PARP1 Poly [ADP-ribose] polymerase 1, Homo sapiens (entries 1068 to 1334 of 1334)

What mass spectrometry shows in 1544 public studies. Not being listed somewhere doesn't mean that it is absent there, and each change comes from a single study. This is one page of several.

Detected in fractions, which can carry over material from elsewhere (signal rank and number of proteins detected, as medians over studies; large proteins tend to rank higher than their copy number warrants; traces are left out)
- myoblasts, membranes | no. 680 of 3000 (1 study)
- engineered vascular tissue, ECM-enriched extract (guanidine) | no. 1100 of 7800 (1 study)
- 16HBE14o- cells, microvesicles | no. 810 of 3800 (1 study)
- dental pulp stem cells, culture medium | no. 660 of 2300 (1 study)
- spinal cord, synaptoneurosomes | no. 1000 of 5500 (1 study)
- retina, lysis buffer extract | no. 960 of 4400 (1 study)
- A549 cells, early endosomes (Homo sapiens with Influenza A virus) | no. 1300 of 7400 (1 study)
- hippocampus, RIPA buffer extract | no. 1000 of 4200 (1 study)
- hippocampus, lysis buffer extract | no. 1000 of 4300 (1 study)
- MRC-5 cells, membranes | no. 830 of 2800 (1 study)
- SH-SY5Y cells, mitochondria | no. 860 of 3000 (1 study)
- foreskin fibroblasts, nucleus | no. 1300 of 4500 (1 study)
- cerebral cortex, synaptoneurosomes | no. 1500 of 5400 (1 study)
- engineered vascular tissue, soluble extract | no. 2100 of 8100 (1 study)

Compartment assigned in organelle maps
- chromatin | U2OS cells, THP-1 cells, CFBE41o- cells, A549 cells
- nucleus | NCI-H1568 cells, NCI-H1975 cells, NCI-H2009 cells, NCI-H727 cells, HEK293 cells, SGBS adipocytes, SGBS preadipocytes, iNeurons

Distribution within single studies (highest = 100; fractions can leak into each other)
- haematopoietic and lymphoid cancer cell lines 100, biliary tract cancer cell lines 99, prostate cancer cell lines 73, liver cancer cell lines 59, down to thyroid cancer cells 36
- fractions of HEK293 cells: whole 100, crude membranes 68, plasma membrane 19, cytosol 18
- HCC38 cells 100, SUM149PT cells 88, MDA-MB-157 cells 76, T47D cells 73, down to HCC1419 cells 53
- HCC2157 cells 100, MDA-MB-453 cells 99, HCC1599 cells 90, BT-549 cells 61, down to SUM185PE cells 40
- induced pluripotent stem cells 100, neural progenitor cells 89, cortical neurons 22
- Kupffer cells 100, liver sinusoidal endothelial cells 84, hepatocytes 74, hepatic stellate cells 30
- embryoid bodies 100, induced pluripotent stem cells 100, foreskin fibroblasts 30
- induced pluripotent stem cells 100, RKO cells 54, HT-29 cells 52
- embryoid bodies 100, embryonic stem cells 100, foreskin fibroblasts 41
- embryonic stem cells 100, embryoid bodies 87, foreskin fibroblasts 37
- RS4;11 cells 100, KG-1 cells 98, OCI-AML2 cells 82, THP-1 cells 76, down to MOLM-13 cells 36
- COG-LL-402h cells 100, COG-LL-319h cells 100, MHH-CALL-3 cells 98, Kasumi-2 cells 91, down to PF-382 cells 29
- KYSE-270 cells 100, COR-L24 cells 64, TT cells 53, SU.86.86 cells 43
- MIA PaCa-2 cells 100, PL45 cells 59, AsPC-1 cells 48, Hs 766T cells 47
- embryonic stem cells 100, 2102Ep cells 58, foreskin fibroblasts 3
- medial ganglionic eminence 100, lateral ganglionic eminence 93, striatum 57, cerebellar cortex 49, down to subplate 21
- SK-BR-3 cells membranes 100, PNT2 cells membranes 42, Caco-2 cells membranes 11
- induced pluripotent stem cells 100, iPSC-derived endothelial cells 10, HUVEC 6
- fractions of trophectoderm stem cells: nanovesicles 100, whole 93
- HEK293T cells 100, SK-N-AS cells 39, Jurkat cells 30, CAL-33 cells 26
- stromal vascular fraction 100, white adipose tissue 42, adipocytes 27
- HEK293T cells 100, HCT116 cells 34, U2OS cells 27, RPE1 cells 13
- Huh7 cells 100, Hep3B cells 91, PH5CH hepatocytes 74, HepG2 cells 52, down to PLC/PRF/5 cells 15
- K562 cells 100, SK-MEL-2 cells 84, A431 cells 74, Jurkat cells 70, down to BLM cells 47
- MM.1S cells extracellular vesicles 100, U266 cells extracellular vesicles 29, H929 cells extracellular vesicles 29
- MIA PaCa-2 cells 100, SW1990 cells 80, Panc 10.05 cells 69, HPAC cells 63, down to PANC-1 cells 51
- HEK293 cells 100, LNCaP cells 73, Jurkat cells 64, K562 cells 58, down to GAMG cells 15
- Huh7 cells 100, Hep3B cells 91, PH5CH-LTm cells 87, PH5CM-LTb1 cells 80, down to PLC/PRF/5 cells 15
- NCI-H23 cells culture medium 100, NCI-H1437 cells culture medium 45, NCI-H1975 cells culture medium 41
- GIN8 cells 100, astrocytes 48, GIN28 cells 46, GIN31 cells 36
- astrocytes membranes 100, GIN8 cells membranes 99, GIN31 cells membranes 62, GIN28 cells membranes 49
- PANC-1 cells 100, PANC-1 and stellate cell co-culture 85, pancreatic stellate cells 4
- PANC-1 cells 100, PANC-1 and stellate cell co-culture 80, pancreatic stellate cells 5
- IGROV1 cells 100, OVSAHO cells 73, KURAMOCHI cells 72, A2780 cells 68, down to SK-OV-3 cells 34
- gastric tumor tissue immune cells 100, gastric tumor tissue 40, gastric tumor stroma 23
- fractions of neural stem cells: nucleus 100, whole 21, cytosol 14
- MCF10A cells 100, BT-549 cells 55, MDA-MB-231 cells 28
- fractions of HEK293T cells: whole 100, microsomes 74, REEP5-positive ER membrane vesicles 48
- fractions of HEK293T cells: whole 100, microsomes 72, SEC61b-positive ER membrane vesicles 57
- fractions of MDA-MB-231 cells: small extracellular vesicles 100, large extracellular vesicles 31, blebbisomes 23, motile vesicles 11

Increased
- human A375 melanoma cells | riboflavin-deficient vs 1 µM riboflavin medium, 96 h | 1.6× (n=5)
- human A375 melanoma cells | riboflavin-deficient vs 1 µM riboflavin medium, 144 h | 1.8× (n=5)
- primary human brain astrocytes cultured from healthy cortical tissue | HIV-1 and SARS-CoV-2 co-infection vs mock | 1.5× (n=3)
- concentrated conditioned medium of human bone marrow-derived multipotent stromal cells cultured in serum-free medium | CHIR99021 plus IFN-gamma vs untreated | 1.5× (n=4)
- brain organoids derived from human induced pluripotent stem cells | prototypic OROV BeAn infection vs mock | 1.5× (n=3)
- surgically resected breast tissue from patients with triple-negative breast cancer | triple-negative breast tumor vs matched adjacent non-tumor tissue | 2.5× (n=9)
- normal human epidermal keratinocytes cultured from neonatal foreskin | Q-VD-OPh vs DMSO vehicle | 2× (n=3)
- esophageal biopsies from humans | Barrett's esophagus vs normal esophagus | 1.8× (n=5)
- laser-microdissected epithelial cells from human fallopian tube lesions and high-grade serous carcinoma | invasive carcinoma vs FOXJ1-negative epithelium | 1.8× (n=6)
- nuclear fraction of primary human foreskin fibroblasts | HSV-1 RF (3 h) vs mock | 1.8× (n=3)
- crude chromatin fraction of human HEK293 cells | heat shock vs control | 2.7× (n=3)
- crude chromatin fraction of human HEK293 cells | heat shock followed by recovery vs control | 2.4× (n=3)
- extracellular vesicles from human HEK-293T cells | TSPAN3 overexpression vs CD63 overexpression | 1.7× (n=3)
- hepatic progenitor cells (day 9 of differentiation) derived from human embryonic stem cells | HNF4A DNA-binding domain deletion vs wild type, at day 9 | 2.9× (n=4)
- secretome (conditioned medium) of human Huh-7 cells | 5 uM alpha-amanitin (24 h) vs DMSO control | 1.5× (n=2)
- human induced pluripotent stem cells 201B7 vs human dermal fibroblasts HDF1388 in culture | iPSC 201B7 vs parental dermal fibroblasts | 5.2× (n=3)
- infrarenal abdominal aorta tissue from human adults | aneurysm tissue without thrombus vs control aorta | 6.3× (n=5)
- small extracellular vesicles from the supernatant of human iPSC-derived astrocytes | JC polyomavirus infection (day 14) vs mock infection | 6.5× (n=4)
- small extracellular vesicles from the supernatant of human iPSC-derived astrocytes | JC polyomavirus infection (day 21) vs mock infection | 7.6× (n=4)
- small extracellular vesicles from the supernatant of human iPSC-derived astrocytes | JC polyomavirus infection (day 28) vs mock infection | 9.1× (n=4)
- liver tissue from patients with hepatocellular carcinoma | hepatocellular carcinoma tumor vs adjacent non-tumor tissue | 3.4× (n=124)
- liver tissue of hepatocellular carcinoma patients | hepatocellular carcinoma tumor vs matched adjacent non-tumor tissue | 2.1× (n=8)
- formalin-fixed paraffin-embedded liver tissue from patients with hepatocellular carcinoma | lymphocyte-rich hepatocellular carcinoma vs adjacent normal tissue | 1.9× (n=13)
- surgically resected lung tissue from lung adenocarcinoma patients | lung adenocarcinoma vs matched adjacent normal lung | 2.7× (n=22)
- early-stage non-small cell lung cancer tumours | large cell neuroendocrine carcinoma vs adenocarcinoma | 1.6× (n=10)
- human MCF7 breast cancer cells | long-term estrogen deprivation vs parental regular medium | 1.8× (n=3)
- mitochondria isolated from COX4I1-knockout human MOLM-13 leukemia cells | wild-type COX4I1 cDNA vs empty vector | 1.5× (n=3)
- primary human monocyte-derived macrophages differentiated in vitro from blood CD14+ monocytes | M2a (M-CSF, then IL-4 and IL-13) vs M1 (GM-CSF, then LPS and IFN-γ) | quantified only in M2a (n=4)
- primary human monocyte-derived macrophages differentiated in vitro from blood CD14+ monocytes | M2c (M-CSF, then IL-10) vs M1 (GM-CSF, then LPS and IFN-γ) | quantified only in M2c (n=4)
- monocyte-derived myeloid cells from healthy human blood donors | CAF-induced MDSC vs immature dendritic cells | 1.9× (n=3)
- human PaTu-8902 pancreatic cancer cells | 500 nM brequinar (7 days) vs DMSO | 1.4× (n=3)
- human PaTu-8902 pancreatic cancer cells | 5 uM brequinar (7 days) vs DMSO | 1.5× (n=3)
- human SH-SY5Y neuroblastoma cells | retinoic acid in 10% FBS for 6 days vs undifferentiated | 1.6× (n=3)
- human SH-SY5Y neuroblastoma cells | retinoic acid then retinoic acid plus TPA in 10% FBS for 6 days vs undifferentiated | 1.6× (n=3)
- in vitro stimulated primary human T cells | chronic vs acute stimulation at day 8 | 1.5× (n=3)
- laser-microdissected grey matter of temporal cortex from human post-mortem brain | semantic dementia vs non-demented controls | 1.7× (n=22)
- culture supernatant of human THP-1 cells | TNF plus cycloheximide (24 h) vs before treatment | 1.8× (n=4)
- chromatin fraction of human U2OS ARH3 knockout cells | olaparib vs DMSO, both ARH3 knockout with 90 min H2O2 | 1.8× (n=4)
- culture supernatant of human U937 cells | TNF plus Smac mimetic plus IDN-6556 (3 h) vs untreated | 1.8× (n=4)
- culture supernatant of human U937 cells | TNF plus Smac mimetic plus IDN-6556 (7 h) vs untreated | 2× (n=4)
- human U937 promonocytic cells | DON vs untreated | 1.4× (n=3)
- urine of adult people | CKD stage 3 vs healthy controls | 8.6× (n=6)
- urine of adult people | CKD stage 5 vs healthy controls | 64× (n=6)
- urine of adult people | CKD stage 5 vs CKD stage 1 | 12× (n=9)

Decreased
- human 1BR3-hTERT immortalized fibroblasts | 6 Gy irradiation (48 h) vs untreated, in PBRM1 knockout cells | 1.6× (n=2)
- human A549 lung adenocarcinoma cells | bleomycin (60 ug/mL, 72 h) vs DMSO control | 1.6× (n=5)
- human ASC/TERT1 adipose-derived mesenchymal stem cells carrying an empty vector | osteogenic induction for 14 days vs growth medium (day 0), mock control cells | 1.8× (n=3)
- primary B cells isolated from human peripheral blood and cultured | EBV infection (2 days) vs uninfected | 1.4× (n=3)
- primary B cells isolated from human peripheral blood and cultured | EBV infection (4 days) vs uninfected | 2.3× (n=3)
- primary B cells isolated from human peripheral blood and cultured | EBV infection (7 days) vs uninfected | 2.6× (n=3)
- primary B cells isolated from human peripheral blood and cultured | EBV infection (14 days) vs uninfected | 3× (n=3)
- primary B cells isolated from human peripheral blood and cultured | EBV infection (28 days) vs uninfected | 2.8× (n=3)
- human BT-549 breast cancer cells vs human MCF-10A breast epithelial cells | BT-549 triple-negative breast cancer cells vs non-tumorigenic MCF-10A cells | 1.8× (n=9)
- human cerebral organoids derived from stem cells | day 120 vs day 0 of differentiation | 1.4× (n=4)
- differentiated epithelial cells of human colon organoids grown in vitro vs stem cells of human colon organoids grown in vitro | differentiated cells vs stem cells | 1.9× (n=3)
- cortical neurons differentiated from human induced pluripotent stem cells vs neural progenitor cells differentiated from human induced pluripotent stem cells | neurons vs neural progenitor cells | 3.5× (n=6)
- 10-week cortical organoids differentiated from human induced pluripotent stem cells vs human induced pluripotent stem cells (UCLiOO017-A-1 line) | cortical organoids (IDMA medium) vs undifferentiated iPSCs | 1.8× (n=3)
- 10-week cortical organoids differentiated from human induced pluripotent stem cells vs human induced pluripotent stem cells (UCLiOO017-A-1 line) | cortical organoids (BrainPhys medium) vs undifferentiated iPSCs | 4.3× (n=3)
- human neural stem cells differentiated in culture for 14 days vs human neural stem cells in culture | 14 days of differentiation (PBS) vs undifferentiated | 1.8× (n=3)
- conditioned medium of human DiFi colorectal cancer cells | 3D bioreactor vs 2D plate culture, supermeres | quantified only in Supermere 2D (n=3)
- urea-soluble insoluble fraction of human HEK293 cells transfected with huntingtin exon 1 constructs | Httex1 72Q vs Httex1 16Q | 1.9× (n=3)
- AIFM1 complex size-exclusion fractions (100-200 kDa) of lysates from human HEK293T cells | AIFM1 knockout vs wild type | 4.1× (n=4)
- human HEK293T cells | cysteine-free medium vs complete medium (24 h) | 1.6× (n=4)
- lysosomes purified from human HEK293T cells | LYSET knockout vs wild type | 1.5× (n=3)
- human HEK293T cells | MARCHF6 knockout vs non-targeting control | 1.4× (n=3)
- human induced pluripotent stem cells undergoing hepatogenic differentiation | day 12 of hepatogenic differentiation vs day 0 undifferentiated | 5× (n=4)
- human induced pluripotent stem cells undergoing hepatogenic differentiation | day 12 of HC3X differentiation vs day 0 undifferentiated | 5.5× (n=4)
- human induced pluripotent stem cells undergoing hepatogenic differentiation | day 20 of HC3X differentiation vs day 0 undifferentiated | 4.1× (n=4)
- human HT-1080 fibrosarcoma cells | miR-940 overexpression vs control pre-miR transfection | 1.6× (n=4)
- human hTERT RPE-1 retinal pigment epithelial cells | ionizing radiation-induced senescence vs proliferating cells | 3.5× (n=4)
- polysomes isolated from human Huh7 cells | poliovirus (3 h) vs mock | 1.8× (n=3)
- NP-40-insoluble fraction of human IMR90 lung fibroblasts | replicative senescent vs proliferative, both ATP-supplemented | 1.6× (n=4)
- NP-40-soluble fraction of human IMR90 lung fibroblasts | replicative senescent vs proliferative | 1.8× (n=4)
- NP-40-soluble fraction of human IMR90 lung fibroblasts | replicative senescent vs proliferative, both ATP-supplemented | 1.6× (n=4)
- proliferative early-passage human IMR90 lung fibroblasts | Inflachromene (5 days) vs untreated | 3.3× (n=3)
- proliferative early-passage human IMR90 lung fibroblasts | serum starvation (0.01% FBS, 1 day) vs complete medium | 1.7× (n=3)
- induced hepatocytes differentiated from human iPSCs in culture vs human induced pluripotent stem cells | induced hepatocytes vs iPSCs, both control | 1.8× (n=5)
- human hiPSC-derived Ngn2-induced neurons vs human hiPSCs | Ngn2-induced neurons (18 days) vs hiPSCs | 3.1× (n=2)
- human iPSC-derived NGN2-induced glial-free excitatory neurons (igNeurons) differentiated from iPSCs | 9 days of differentiation vs undifferentiated iPSCs | 4.3× (n=3)
- human iPSC-derived NGN2-induced glial-free excitatory neurons (igNeurons) differentiated from iPSCs | day 15 vs day 9 of differentiation | 1.6× (n=3)
- human iPSC-derived NGN2-induced glial-free excitatory neurons (igNeurons) differentiated from iPSCs | day 40 neurons vs undifferentiated iPSCs | 14× (n=3)
- human iPSC-derived cells carrying doxycycline-inducible NGN2, cultured feeder-free | day 7 of neuronal induction vs undifferentiated iPSCs | 2× (n=3)
- human iPSC-derived cells carrying doxycycline-inducible NGN2, cultured feeder-free | day 14 of neuronal induction vs undifferentiated iPSCs | 2.3× (n=3)
- human iPSC-derived cardiomyocytes | day 60 vs day 5 of maturation, cTnC D65A mutant | 2.1× (n=3)
- human iPSC-derived endothelial cells vs human induced pluripotent stem cells | iPSC-derived endothelial cells (day 21) vs undifferentiated iPSCs | 10× (n=3)
- human induced pluripotent stem cells differentiated into keratinocytes in culture | day 17 of differentiation vs day 0 | 2.5× (n=5)
- macrophages differentiated from human induced pluripotent stem cells | IFNγ plus LPS (48 h) vs untreated | 1.8× (n=3)
- macrophages differentiated from human induced pluripotent stem cells | IFNγ plus LPS vs IL-4 (48 h) | 1.8× (n=3)
- human KOLF2.1J iPSCs differentiated into neurons in culture | day 10 of neuronal differentiation vs undifferentiated iPSCs | 1.6× (n=5)
- human KOLF2.1J iPSCs differentiated into neurons in culture | day 14 of neuronal differentiation vs undifferentiated iPSCs | 2× (n=5)
- human KOLF2.1J iPSCs differentiated into neurons in culture | day 21 of neuronal differentiation vs undifferentiated iPSCs | 2.3× (n=5)
- human KOLF2.1J iPSCs differentiated into neurons in culture | day 28 of neuronal differentiation vs undifferentiated iPSCs | 3× (n=5)
- human NGN3-inducible iPSC-derived neurons (NGN3m line) differentiated in culture | day 5 vs day 3 of doxycycline-induced NGN3 differentiation | 1.9× (n=3)
- human Ff-I01 iPSCs differentiated into hepatocyte-like cells in 2D culture | day 4 of differentiation vs day 0 iPSCs | 1.7× (n=2)
- human Ff-I01 iPSCs differentiated into hepatocyte-like cells in 2D culture | day 7 of differentiation vs day 0 iPSCs | 2.1× (n=3)
- human Ff-I01 iPSCs differentiated into hepatocyte-like cells in 2D culture | day 9 of differentiation vs day 0 iPSCs | 2× (n=3)
- human Ff-I01 iPSCs differentiated into hepatocyte-like cells in 2D culture | day 11 of differentiation vs day 0 iPSCs | 2× (n=3); this study has 3 more such comparisons
- human jejunal enteroids derived from adult stem cells | basal-out suspension culture vs Matrigel culture, both in differentiation medium for 6 days | 2.2× (n=4)
- human jejunal enteroids derived from adult stem cells | apical-out suspension culture vs Matrigel culture, both in differentiation medium for 6 days | 2.8× (n=4)
- human K029A melanoma cells | chronic BRAF-inhibitor resistant vs parental, both DMSO-treated | 1.5× (n=3)
- NP-40-soluble proteins of human K562 cells | heat shock (0 h recovery) vs mock shock | 2× (n=3)
- NP-40-soluble proteins of human K562 cells | heat shock (1 h recovery) vs mock shock | 1.9× (n=3)
- NP-40-soluble proteins of human K562 cells | heat shock (2 h recovery) vs mock shock | 1.9× (n=3)
- NP-40-soluble proteins of human K562 cells | heat shock (3 h recovery) vs mock shock | 1.9× (n=3)
- lysosomes isolated by Lyso-IP from human K562 CRISPRi cells (total lysosomal extract) | ATP6V1E1 knockdown vs non-targeting control | 4.1× (n=3)
- immortalized human KM155C25 skeletal muscle satellite cells | differentiation day 4 (96 h) vs proliferating myoblasts (day -1) | 1.3× (n=3)
- human LNCaP prostate cancer cells grown as 3D organoids in matrix | apalutamide-resistant vs parental | 1.5× (n=4)
- human LNCaP cells grown in charcoal-stripped serum medium | 10 nM R1881 vs ethanol vehicle | 1.8× (n=3)
- human LUHMES cells differentiated towards neurons in culture | day 15 of differentiation vs day 0, wild type | 1.7× (n=3)
- membrane proteins from human lung adenocarcinoma cell lines | CL1-5 cell line vs CL1-0 cell line | 1.7× (n=3)
- airway cells laser-microdissected from human lung tissue sections | fibrotic honeycomb airways vs non-fibrotic control airways | 1.7× (n=6)
- monocyte-derived myeloid cells from healthy human blood donors vs monocytes from healthy human blood donors | M1 macrophages vs monocytes | 4× (n=3)
- monocyte-derived myeloid cells from healthy human blood donors vs monocytes from healthy human blood donors | M2 macrophages vs monocytes | 2.9× (n=3)
- human MCF10A cells | TGF-β1 (10 days) vs untreated | 1.5× (n=2)
- human MCF7 breast cancer cells | long-term estrogen-deprived (LTED) vs parental, both serum-starved and unstimulated | 1.6× (n=3)
- human MDA-MB-231 breast cancer cells | palbociclib (7 days) vs DMSO, in serum-containing medium | 3.1× (n=2)
- human MDA-MB-231 breast cancer cells | palbociclib (7 days) vs DMSO, serum-free medium for the last 24 h | 2.7× (n=3)
- human MDA-MB-231 breast cancer cells vs human MCF-10A breast epithelial cells | MDA-MB-231 triple-negative breast cancer cells vs non-tumorigenic MCF-10A cells | 3.6× (n=9)
- human MDA-MB-231 triple-negative breast cancer cells | radioresistant vs parental (radiosensitive) | 2× (n=3)
- WHO grade I meningioma tumour tissue from patients | formalin-fixed paraffin-embedded vs fresh frozen preservation | 4.8× (n=8)
- mitochondria isolated from human MOLM-13 Cas9-expressing leukemia cells | COX4I1 sgRNA vs control sgRNA | 1.3× (n=3)
- in vitro polarized macrophages derived from blood monocytes of healthy donors | M1 polarization (LPS + IFN-gamma) vs M2 polarization (IL-4 + IL-13) | 20× (n=3)
- formalin-fixed paraffin-embedded pancreas tissue from people | pancreatic ductal adenocarcinoma vs normal | 2.2× (n=9)
- pancreatic cells differentiated in vitro from human embryonic stem cell line HUES8 | day 59 duct-like organoids vs day 13 pancreatic progenitors | 1.9× (n=3)
- human PC3 prostate cancer cells vs human RWPE-1 benign prostate epithelial cells | PC3 prostate cancer cells vs benign RWPE-1 cells, both in MEM | 1.5× (n=3)
- human prostate cancer cells | PDIA1 knockdown vs scrambled control | 2.4× (n=5)
- human ReNcell neural stem cells differentiated into neurons | day 18 vs day 0 of neuronal induction, 3D culture | 1.4× (n=2)
- human RPE1 cells arrested in G1 with palbociclib | palbociclib 6 days vs 2 days | 1.6× (n=3)
- in vitro differentiated human SGBS adipocytes | 10 µM TBBPA vs DMSO (8 days) | 1.5× (n=4)
- human SH-SY5Y neuroblastoma cells | differentiation for 10 days vs undifferentiated, wild type | 1.8× (n=3)
- sonicate fluid from arthroplasty components removed at revision surgery from people | periprosthetic joint infection vs non-infectious arthroplasty failure | 2.9× (n=24)
- human SUM159 breast cancer cells | MZ1-resistant vs parental | 1.6× (n=4)
- serum-free conditioned medium from PMA-differentiated human THP-1 macrophages | M1 polarisation (IFN-γ and LPS) vs unpolarised M0 | 4.1× (n=3)
- PMA-differentiated human THP-1 macrophages vs human THP-1 cells | PMA-differentiated M0 macrophages vs undifferentiated THP-1 monocytes | 1.5× (n=3)
- extracellular vesicles from human U266 multiple myeloma cells vs extracellular vesicles from human MM.1s multiple myeloma cells | U266 EVs vs MM.1s EVs | 3.4× (n=3)
- decalcified lumbar vertebral cancellous bone from human cadavers | osteoblastic vs osteolytic prostate cancer bone metastasis | 1.6× (n=14)
- human WERI-RB1 retinoblastoma cells | etoposide-resistant WERI-ETOR vs parental WERI-RB1 | 2.3× (n=5)
- human WI-38 fibroblast cells | aging vs control | 2.7×

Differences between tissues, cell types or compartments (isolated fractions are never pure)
- Homo sapiens | embryonal carcinoma cells vs foreskin fibroblasts | 17× higher (n=3)
- Homo sapiens | primary adipocytes vs stromal vascular fraction | 3.8× lower (n=7)
- Homo sapiens | blood outgrowth endothelial cells vs umbilical vein endothelial cells, both untreated | 2.1× lower (n=3)
- archival FFPE triple-negative breast cancer tissue, laser-microdissected cellular neighborhoods | immune-enriched vs tumor-enriched cellular neighborhood | 1.7× lower (n=4)
- Homo sapiens culture medium | CAF secretome vs colorectal cancer cell secretome | 1.5× lower (n=9)
- Homo sapiens | cancer-associated fibroblasts vs cancer cell lines | 2.8× lower (n=3)
- Homo sapiens CD4+ T cells | nucleus vs cytosol, resting cells | 3.3× higher (n=3)
- Homo sapiens | CD8+ T cells vs B cells | 2.9× lower (n=4)
- Homo sapiens cultured cells | nucleus vs cytoplasm in mock-infected cells | 11× higher (n=4)
- Homo sapiens | cultured fibroblasts vs cultured keratinocytes | 1.9× lower (n=5)
- conditioned medium of human DiFi colorectal cancer cells | supermeres vs extracellular vesicle pellet, 2D culture | 5× higher (n=3)
- Homo sapiens | embryonic stem cells vs foreskin fibroblasts | 31× higher (n=3)
- laser-capture microdissected formalin-fixed lung tissue from humans | epithelium overlying fibroblastic foci vs IPF alveoli | 3.2× higher (n=11)
- laser-microdissected epithelial cells from human fallopian tube lesions and high-grade serous carcinoma | FOXJ1-positive vs FOXJ1-negative epithelium | 1.5× lower (n=25)
- Homo sapiens | fibroblasts vs embryonic stem cells | 2× lower (n=3)
- Homo sapiens | fibroblasts vs iPSCs | 3.3× lower (n=3)
- Homo sapiens | foreskin fibroblasts vs H9 embryonic stem cells | 2.5× lower (n=3)
- Homo sapiens | foreskin fibroblasts vs HS980 embryonic stem cells | 2.7× lower (n=3)
- Homo sapiens | tumor cell regions vs cancer-associated fibroblast regions | 1.7× higher (n=3)
- FFPE IDH-wild-type glioblastoma tissue sections | yellow vs red HAVOC partition | 1.5× lower (n=3)
- Homo sapiens HBMEC/ciB cells | plasma membrane vs crude membrane in HBMEC/ciB cells | 1.9× lower (n=3)
- Homo sapiens | immortalized HCMEC/D3 cells vs primary HBMVEC | 1.5× higher (n=3)
- Homo sapiens HEK293 cells | plasma membrane vs whole cell lysate | 4.6× lower (n=3)
- Homo sapiens HEK293F cells | nuclear fraction vs cytoplasmic fraction | 3× higher (n=4)
- human HEK293T cells expressing cleavable epitope-tagged REEP5 | microsomes vs cell lysate | 1.4× lower (n=3)
- human HEK293T cells expressing cleavable epitope-tagged SEC61b | microsomes vs cell lysate | 1.4× lower (n=3)
- Homo sapiens | hepatic stellate cells vs hepatocytes | 2.4× lower (n=3)
- Homo sapiens | HLE cells vs PH5CH hepatocytes | 2× lower (n=3)
- Homo sapiens | HT-29 cells vs iPSCs | 1.9× lower (n=3)
- Homo sapiens | Huh-7 Lunet hepatoma cells vs HEK293 cells | 2.9× lower (n=4)
- Homo sapiens | HUVECs vs iPSCs | 12× lower (n=3)
- Homo sapiens | hiPS cells vs HEK293 cells, both carrying inducible KRAB-dCas9 | 2.4× lower (n=3)
- extracellular vesicles from conditioned medium of human Jurkat cells | 100,000 g pellet vs 10,000 g pellet | 1.9× higher (n=3)
- sorted cells of the IDH1-mutant astrocytoma-derived line LGG275 after growth factor withdrawal | CD44-negative GLAST-negative oligodendrocyte-like cells vs CD44-positive GLAST-positive astrocyte-like cells | 2× higher (n=3)
- Homo sapiens | low-density vs normal-density neutrophils, both from G-CSF-treated donors | 14× higher (n=6)
- Homo sapiens | MCF-7 vs HEK293 cells | 4.1× lower (n=3)
- extracellular vesicles from human MDA-MB-231 breast cancer cells | MoVes vs small EVs | 8.4× lower (n=3)
- Homo sapiens | monocytes vs CD8+ T cells | 5.9× lower (n=4)
- human neural stem cells | nucleus vs whole cell input | 4.7× higher (n=4)
- human neural stem cells | nucleus vs cytosol | 6.6× higher (n=4)
- Homo sapiens | hSYN1::dTomato+ neurons vs SOX2::EGFP+ progenitors at day 40 | 1.7× lower (n=3)
- Homo sapiens | hSYN1::dTomato+ neurons vs SOX2::EGFP+ progenitors at day 60 | 1.4× lower (n=3)
- Homo sapiens | hSYN1::dTomato+ neurons vs SOX2::EGFP+ progenitors at day 120 | 1.3× lower (n=3)
- Homo sapiens | stroma vs tumor epithelium | 4.4× lower (n=15)
- Homo sapiens | RKO cells vs iPSCs | 1.8× lower (n=3)
- Homo sapiens | tumor cell compartment vs stroma compartment, primary tumor | 4× higher (n=12)
- formalin-fixed paraffin-embedded mid-gestation human fetal brain tissue (14-16 gestational weeks) | spinal cord vs cerebral cortex | 1.6× lower (n=6)
- human SW480 colorectal cancer cells | large extracellular vesicles vs cell lysate | 110× lower (n=3)
- human SW480 colorectal cancer cells | small membrane-bound remnants vs cell lysate | 3.6× lower (n=3)
- human SW620 colorectal cancer cells | small membrane-bound remnants vs cell lysate | 99× lower (n=3)
- Homo sapiens | whole adipose tissue vs stromal vascular fraction | 2.3× lower (n=7)

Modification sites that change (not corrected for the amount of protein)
- K209 ubiquitination (GlyGly-Lys) (P09874): human A549-ACE2 cells | SARS-CoV-2 infection (24 h) vs mock | 1.6× higher (n=4)
- K505 acetylation (P09874): human HAP1 cells | MS-275 (3 µM, 24 h) vs untreated | 1.8× higher (n=3)
- K518 acetylation (P09874): human HAP1 cells | MS-275 (3 µM, 24 h) vs untreated | 1.5× higher (n=3)
- K548 acetylation (P09874): human HAP1 cells | HDAC3 knockout with catalytically inactive HDAC3 vs wild type | 1.4× lower (n=3)
- S179 phosphorylation (P09874): human BT-474 cells | 10% serum (10 min) vs untreated | 3× lower (n=4)
- S179 phosphorylation (P09874): human DLD-1 cells | 10% serum (10 min) vs untreated | 5.1× lower (n=4)
- S179 phosphorylation (P09874): human MIA PaCa-2 cells | 10% serum (10 min) vs untreated | 14× higher (n=4)
- S179 phosphorylation (P09874): human PANC-1 pancreatic carcinoma cells | vvDD-IL2 vaccinia virus infection vs mock | 1.7× higher (n=4)
- S185 phosphorylation (P09874): human SW-480 colorectal adenocarcinoma cells | LB-100 (4 µM, 12 h) vs untreated | 3× higher (n=4)
- S257 phosphorylation (P09874): human MIA PaCa-2 pancreatic cancer cells | MRTX1257 (24 h) vs DMSO | 3.1× higher (n=4)
- S277 phosphorylation (P09874): human BT-474 cells | 10% serum (10 min) vs untreated | 11× lower (n=4)
- S277 phosphorylation (P09874): human MIA PaCa-2 cells | 10% serum (10 min) vs untreated | 4.7× lower (n=4)
- S277 phosphorylation (P09874): human ML-1 cells | 10% serum (10 min) vs untreated | 3.1× lower (n=4)
- S41 phosphorylation (P09874): human BL-2 Burkitt lymphoma cells | 30 min anti-IgM stimulation vs unstimulated, both with DMSO solvent | 1.6× higher (n=2)
- S519 phosphorylation (P09874): human BL-2 Burkitt lymphoma cells | 30 min anti-IgM stimulation vs unstimulated, both with DMSO solvent | 1.4× lower (n=2)
- S782 phosphorylation (P09874): human Jurkat T cells | activation for 6 h vs unstimulated | 1.8× higher (n=3)
- S782 phosphorylation (P09874): human pluripotent stem cells differentiating into cerebral organoids | 4 days vs 0 min of differentiation | 1.6× higher (n=4)
- T109 phosphorylation (P09874): human PANC-1 pancreatic carcinoma cells | vvDD-IL2 vaccinia virus infection vs mock | 1.8× higher (n=4)
- T368 phosphorylation (P09874): human OVCAR5 ovarian cancer cells | cisplatin for 24 h vs untreated, V5 control cells | 1.7× lower (n=4)
- T368 phosphorylation (P09874): human SW-480 colorectal adenocarcinoma cells | LB-100 (4 µM, 12 h) vs untreated | 1.5× higher (n=4)
- T420 phosphorylation (P09874): human pluripotent stem cells differentiating into cerebral organoids | 4 days vs 0 min of differentiation | 2.3× lower (n=4)
- T420 phosphorylation (P09874): human pluripotent stem cells differentiating into cerebral organoids | 8 days vs 0 min of differentiation | 2× lower (n=4)